# Pseudomonas putida Probable septum site-determining protein MinC (minC)

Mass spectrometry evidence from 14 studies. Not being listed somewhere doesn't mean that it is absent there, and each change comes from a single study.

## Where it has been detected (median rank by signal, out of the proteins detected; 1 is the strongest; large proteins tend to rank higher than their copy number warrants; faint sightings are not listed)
- cultured cells: #1200 of 2100 (14 studies, middle half 1000 to 1400)

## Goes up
- gacA deletion vs parent strain [engineered Pseudomonas putida KT2440 strain 2162 cells]: 1.9× (n=4)
- isoprenol vs no isoprenol [Pseudomonas putida KT2440 strain HGL0640 cultured in M9 glucose medium]: 1.7× (n=3)
- 0.2 mM NaF vs no NaF in crcB deletion [Pseudomonas putida KT2440 cells in early exponential growth]: 1.9× (n=3)